## Proteins in untreated human HT29 colorectal carcinoma cells (1 to 216 of 3468)

HT29 is a human colorectal adenocarcinoma cell line carrying the BRAF V600E mutation, which keeps the MAPK (RAF–MEK–ERK) pathway active. Cells grown near confluence received vehicle (0.1% DMSO) for 2 hours and were lysed whole. Proteins were quantified by label-free mass spectrometry as the untreated reference for a drug-combination study.

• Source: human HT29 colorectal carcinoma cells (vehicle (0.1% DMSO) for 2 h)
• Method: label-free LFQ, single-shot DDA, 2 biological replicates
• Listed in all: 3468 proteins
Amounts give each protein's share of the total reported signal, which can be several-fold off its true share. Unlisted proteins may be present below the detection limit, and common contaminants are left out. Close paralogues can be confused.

| gene | description | abundance (ppm) |
| --- | --- | --- |
| KRT8 | Keratin, type II cytoskeletal 8 | 28000 |
| ACTB | Actin, cytoplasmic 1 | 25000 |
| HSP90AB1 | Heat shock protein HSP 90-beta | 17000 |
| KRT18 | Keratin, type I cytoskeletal 18 | 13000 |
| HSPA8 | Heat shock cognate 71 kDa protein | 13000 |
| ENO1 | Alpha-enolase | 13000 |
| PKM | Pyruvate kinase PKM | 12000 |
| GAPDH | Glyceraldehyde-3-phosphate dehydrogenase | 11000 |
| TUBA1B | Tubulin alpha-1B chain | 11000 |
| EEF1A1/EEF1A1P5 | Elongation factor 1-alpha 1 | 11000 |
| AHNAK | Neuroblast differentiation-associated protein AHNAK | 9500 |
| ALDOA | Fructose-bisphosphate aldolase A | 9000 |
| ANXA2/ANXA2P2 | Annexin A2 | 8700 |
| HSPD1 | 60 kDa heat shock protein, mitochondrial | 8200 |
| TUBB4B | Tubulin beta-4B chain | 8100 |
| LDHA | L-lactate dehydrogenase A chain | 8000 |
| PPIA | Peptidyl-prolyl cis-trans isomerase A | 7400 |
| PRDX1 | Peroxiredoxin-1 | 7200 |
| PLEC | Plectin | 7100 |
| ACTN4 | Alpha-actinin-4 | 7100 |
| EEF2 | Elongation factor 2 | 7000 |
| FASN | Fatty acid synthase | 6800 |
| LDHB | L-lactate dehydrogenase B chain | 6200 |
| NME2 | Nucleoside diphosphate kinase B | 6000 |
| KRT19 | Keratin, type I cytoskeletal 19 | 5800 |
| HNRNPA2B1 | Heterogeneous nuclear ribonucleoproteins A2/B1 | 5700 |
| LMNA | Prelamin-A/C | 5600 |
| CFL1 | Cofilin-1 | 5300 |
| NCL | Nucleolin | 5200 |
| TPI1 | Triosephosphate isomerase | 5200 |
| MYH9 | Myosin-9 | 5000 |
| PGK1 | Phosphoglycerate kinase 1 | 4800 |
| PFN1 | Profilin-1 | 4800 |
| HSP90AA1 | Heat shock protein HSP 90-alpha | 4700 |
| H2BC9/H2BC18 | Histone H2B type 1-H | 4600 |
| PDIA3 | Protein disulfide-isomerase A3 | 4500 |
| HNRNPK | Heterogeneous nuclear ribonucleoprotein K | 4400 |
| EIF4A1 | Eukaryotic initiation factor 4A-I | 4300 |
| FLNA | Filamin-A | 3900 |
| NPM1 | Nucleophosmin | 3900 |
| H2AC14/H2AC12/H2AJ/… | Histone H2A type 1-J | 3900 |
| HMGB1 | High mobility group protein B1 | 3800 |
| FLNB | Filamin-B | 3600 |
| ALDH1A1 | Aldehyde dehydrogenase 1A1 | 3500 |
| YWHAZ | 14-3-3 protein zeta/delta | 3500 |
| EIF5A/EIF5AL1 | Eukaryotic translation initiation factor 5A-1 | 3500 |
| YWHAE | 14-3-3 protein epsilon | 3200 |
| HSPA5 | Endoplasmic reticulum chaperone BiP | 3100 |
| RPLP2 | Large ribosomal subunit protein P2 | 3100 |
| P4HB | Protein disulfide-isomerase | 3000 |
| CSE1L | Exportin-2 | 3000 |
| RACK1 | Small ribosomal subunit protein RACK1 | 2900 |
| HNRNPA1 | Heterogeneous nuclear ribonucleoprotein A1 | 2900 |
| AHCY | Adenosylhomocysteinase | 2900 |
| GPI | Glucose-6-phosphate isomerase | 2800 |
| PPIB | Peptidyl-prolyl cis-trans isomerase B | 2800 |
| RPL4 | Large ribosomal subunit protein uL4 | 2700 |
| HSPA1B/HSPA1A | Heat shock 70 kDa protein 1B | 2700 |
| EEF1G | Elongation factor 1-gamma | 2700 |
| H4C1 | Histone H4 | 2600 |
| HSPE1 | 10 kDa heat shock protein, mitochondrial | 2500 |
| RAN | GTP-binding nuclear protein Ran | 2500 |
| PPA1 | Inorganic pyrophosphatase | 2400 |
| G6PD | Glucose-6-phosphate 1-dehydrogenase | 2400 |
| PABPC1 | Polyadenylate-binding protein 1 | 2400 |
| STIP1 | Stress-induced-phosphoprotein 1 | 2400 |
| HNRNPU | Heterogeneous nuclear ribonucleoprotein U | 2400 |
| HSPA9 | Stress-70 protein, mitochondrial | 2400 |
| CALM3/CALM2/CALM1 | Calmodulin-3 | 2300 |
| RPSA | Small ribosomal subunit protein uS2 | 2300 |
| PA2G4 | Proliferation-associated protein 2G4 | 2300 |
| RANBP1 | Ran-specific GTPase-activating protein | 2300 |
| ATP5F1B | ATP synthase F(1) complex subunit beta, mitochondrial | 2300 |
| CLTC | Clathrin heavy chain 1 | 2200 |
| RPL6 | Large ribosomal subunit protein eL6 | 2200 |
| RPL5 | Large ribosomal subunit protein uL18 | 2200 |
| RPL7A | Large ribosomal subunit protein eL8 | 2200 |
| TKT | Transketolase | 2200 |
| ACTA1/ACTC1 | Actin, alpha skeletal muscle | 2100 |
| YBX1 | Y-box-binding protein 1 | 2100 |
| RPS8 | Small ribosomal subunit protein eS8 | 2100 |
| LGALS4 | Galectin-4 | 2100 |
| MDH2 | Malate dehydrogenase, mitochondrial | 2100 |
| ATP5F1A | ATP synthase F(1) complex subunit alpha, mitochondrial | 2100 |
| CCT2 | T-complex protein 1 subunit beta | 2100 |
| HNRNPH1 | Heterogeneous nuclear ribonucleoprotein H | 2100 |
| VCP | Transitional endoplasmic reticulum ATPase | 2000 |
| HNRNPA3 | Heterogeneous nuclear ribonucleoprotein A3 | 2000 |
| MSN | Moesin | 2000 |
| FABP5 | Fatty acid-binding protein 5 | 2000 |
| RPS3A | Small ribosomal subunit protein eS1 | 2000 |
| HSP90B1 | Endoplasmin | 2000 |
| SPTBN1 | Spectrin beta chain, non-erythrocytic 1 | 1900 |
| RPL7 | Large ribosomal subunit protein uL30 | 1900 |
| CCT8 | T-complex protein 1 subunit theta | 1900 |
| YWHAB | 14-3-3 protein beta/alpha | 1900 |
| DDX5 | Probable ATP-dependent RNA helicase DDX5 | 1800 |
| RPL3 | Large ribosomal subunit protein uL3 | 1800 |
| HNRNPM | Heterogeneous nuclear ribonucleoprotein M | 1800 |
| HNRNPL | Heterogeneous nuclear ribonucleoprotein L | 1800 |
| RPS3 | Small ribosomal subunit protein uS3 | 1800 |
| TUBB | Tubulin beta chain | 1800 |
| UBA1 | Ubiquitin-like modifier-activating enzyme 1 | 1700 |
| KPNB1 | Importin subunit beta-1 | 1700 |
| PCBP1 | Poly(rC)-binding protein 1 | 1700 |
| CALR | Calreticulin | 1700 |
| GSTP1 | Glutathione S-transferase P | 1700 |
| TMSB10 | Thymosin beta-10 | 1700 |
| TUFM | Elongation factor Tu, mitochondrial | 1700 |
| UGDH | UDP-glucose 6-dehydrogenase | 1700 |
| TPM3 | Tropomyosin alpha-3 chain | 1700 |
| CCT3 | T-complex protein 1 subunit gamma | 1700 |
| ANXA1 | Annexin A1 | 1600 |
| SYNCRIP | Heterogeneous nuclear ribonucleoprotein Q | 1600 |
| RPL18 | Large ribosomal subunit protein eL18 | 1600 |
| RPS12 | Small ribosomal subunit protein eS12 | 1600 |
| RPL12 | Large ribosomal subunit protein uL11 | 1600 |
| ACLY | ATP-citrate synthase | 1600 |
| XRCC6 | X-ray repair cross-complementing protein 6 | 1500 |
| RPL27 | Large ribosomal subunit protein eL27 | 1500 |
| PYGB | Glycogen phosphorylase, brain form | 1500 |
| GDI2 | Rab GDP dissociation inhibitor beta | 1500 |
| PDIA4 | Protein disulfide-isomerase A4 | 1500 |
| SPTAN1 | Spectrin alpha chain, non-erythrocytic 1 | 1500 |
| CCT4 | T-complex protein 1 subunit delta | 1500 |
| XRCC5 | X-ray repair cross-complementing protein 5 | 1500 |
| SFPQ | Splicing factor, proline- and glutamine-rich | 1500 |
| RPS4X | Small ribosomal subunit protein eS4, X isoform | 1500 |
| HSPA4 | Heat shock 70 kDa protein 4 | 1500 |
| DHX9 | ATP-dependent RNA helicase A | 1500 |
| HNRNPC | Heterogeneous nuclear ribonucleoproteins C1/C2 | 1500 |
| RPS2 | Small ribosomal subunit protein uS5 | 1500 |
| TRIM28 | Transcription intermediary factor 1-beta | 1500 |
| HNRNPD | Heterogeneous nuclear ribonucleoprotein D0 | 1400 |
| PRKDC | DNA-dependent protein kinase catalytic subunit | 1400 |
| SLC25A6 | ADP/ATP translocase 3 | 1400 |
| CCT5 | T-complex protein 1 subunit epsilon | 1400 |
| LRPPRC | Leucine-rich PPR motif-containing protein, mitochondrial | 1400 |
| EEF1D | Elongation factor 1-delta | 1400 |
| CKB | Creatine kinase B-type | 1400 |
| CLIC1 | Chloride intracellular channel protein 1 | 1400 |
| RPL10A | Large ribosomal subunit protein uL1 | 1400 |
| RPL13 | Large ribosomal subunit protein eL13 | 1400 |
| RPLP0/RPLP0P6 | Large ribosomal subunit protein uL10 | 1400 |
| TAGLN2 | Transgelin-2 | 1400 |
| SET | Protein SET | 1400 |
| SND1 | Staphylococcal nuclease domain-containing protein 1 | 1400 |
| WDR1 | WD repeat-containing protein 1 | 1400 |
| ATIC | Bifunctional purine biosynthesis protein ATIC | 1400 |
| AKR1B10 | Aldo-keto reductase family 1 member B10 | 1300 |
| RPS9 | Small ribosomal subunit protein uS4 | 1300 |
| GOT2 | Aspartate aminotransferase, mitochondrial | 1300 |
| CCT7 | T-complex protein 1 subunit eta | 1300 |
| PARK7 | Parkinson disease protein 7 | 1300 |
| EEF1B2 | Elongation factor 1-beta | 1300 |
| RPS27A/UBA52/UBB/… | Ubiquitin-ribosomal protein eS31 fusion protein | 1300 |
| PRMT1 | Protein arginine N-methyltransferase 1 | 1200 |
| EIF4G1 | Eukaryotic translation initiation factor 4 gamma 1 | 1200 |
| TALDO1 | Transaldolase | 1200 |
| GANAB | Neutral alpha-glucosidase AB | 1200 |
| CCT6A | T-complex protein 1 subunit zeta | 1200 |
| RPS19 | Small ribosomal subunit protein eS19 | 1200 |
| HNRNPF | Heterogeneous nuclear ribonucleoprotein F | 1200 |
| ILF3 | Interleukin enhancer-binding factor 3 | 1200 |
| LMNB1 | Lamin-B1 | 1200 |
| RPL15 | Large ribosomal subunit protein eL15 | 1200 |
| HSPH1 | Heat shock protein 105 kDa | 1200 |
| DYNC1H1 | Cytoplasmic dynein 1 heavy chain 1 | 1200 |
| ARHGDIA | Rho GDP-dissociation inhibitor 1 | 1200 |
| MTHFD1 | C-1-tetrahydrofolate synthase, cytoplasmic | 1200 |
| YWHAQ | 14-3-3 protein theta | 1100 |
| KRT20 | Keratin, type I cytoskeletal 20 | 1100 |
| PRDX6 | Peroxiredoxin-6 | 1100 |
| PCNA | Proliferating cell nuclear antigen | 1100 |
| RUVBL1 | RuvB-like 1 | 1100 |
| RUVBL2 | RuvB-like 2 | 1100 |
| PGAM1 | Phosphoglycerate mutase 1 | 1100 |
| PAICS | Bifunctional phosphoribosylaminoimidazole carboxylase/phosphoribosylaminoimidazole succinocarboxamide synthetase | 1100 |
| EIF3B | Eukaryotic translation initiation factor 3 subunit B | 1100 |
| IQGAP1 | Ras GTPase-activating-like protein IQGAP1 | 1100 |
| EPRS1 | Bifunctional glutamate/proline--tRNA ligase | 1100 |
| PDIA6 | Protein disulfide-isomerase A6 | 1100 |
| TCP1 | T-complex protein 1 subunit alpha | 1100 |
| FBL | rRNA 2'-O-methyltransferase fibrillarin | 1100 |
| NUDC | Nuclear migration protein nudC | 1000 |
| RPL17 | Large ribosomal subunit protein uL22 | 1000 |
| RPS18 | Small ribosomal subunit protein uS13 | 1000 |
| PCBP2 | Poly(rC)-binding protein 2 | 1000 |
| MYL6 | Myosin light polypeptide 6 | 1000 |
| NONO | Non-POU domain-containing octamer-binding protein | 1000 |
| DDX39A | ATP-dependent RNA helicase DDX39A | 1000 |
| RPS21 | Small ribosomal subunit protein eS21 | 1000 |
| RPS13 | Small ribosomal subunit protein uS15 | 990 |
| SSB | Lupus La protein | 980 |
| RPS16 | Small ribosomal subunit protein uS9 | 980 |
| NHERF1 | Na(+)/H(+) exchange regulatory cofactor NHE-RF1 | 980 |
| TPM4 | Tropomyosin alpha-4 chain | 970 |
| PTBP1 | Polypyrimidine tract-binding protein 1 | 970 |
| G3BP1 | Ras GTPase-activating protein-binding protein 1 | 970 |
| MATR3 | Matrin-3 | 950 |
| TXN | Thioredoxin | 950 |
| RPL32 | Large ribosomal subunit protein eL32 | 950 |
| RPS11 | Small ribosomal subunit protein uS17 | 950 |
| RPS20 | Small ribosomal subunit protein uS10 | 950 |
| IMPDH2 | Inosine-5'-monophosphate dehydrogenase 2 | 950 |
| PTGES3 | Prostaglandin E synthase 3 | 940 |
| MCM2 | DNA replication licensing factor MCM2 | 940 |
| ANXA4 | Annexin A4 | 930 |
| CBX3 | Chromobox protein homolog 3 | 920 |
| PSMD2 | 26S proteasome non-ATPase regulatory subunit 2 | 910 |
| RBBP4 | Histone-binding protein RBBP4 | 900 |
| RPS6 | Small ribosomal subunit protein eS6 | 900 |
| HDGF | Hepatoma-derived growth factor | 890 |
| NAP1L1 | Nucleosome assembly protein 1-like 1 | 890 |
| SLC25A5 | ADP/ATP translocase 2 | 890 |
| KHSRP | Far upstream element-binding protein 2 | 880 |

Keratin 8 is the most abundant protein, ahead of actin, and keratin 18 is also near the top, reflecting a strongly epithelial cytoskeleton. Aldehyde dehydrogenase 1A1 (ALDH1A1) appears among the abundant proteins.